**Cavia porcellus FH – Uncharacterized protein**

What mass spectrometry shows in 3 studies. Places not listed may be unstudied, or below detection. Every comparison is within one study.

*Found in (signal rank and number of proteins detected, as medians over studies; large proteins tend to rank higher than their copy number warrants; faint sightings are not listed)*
  retina: no. 280 of 6600 (1 study)
  choroid: no. 540 of 6700 (1 study)
  sclera: no. 680 of 6100 (1 study)
  cochlea: no. 400 of 1300 (1 study)

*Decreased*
  left ventricle free wall of guinea pig hearts | aortic constriction plus isoproterenol heart failure vs sham control | 1.3x (n=4)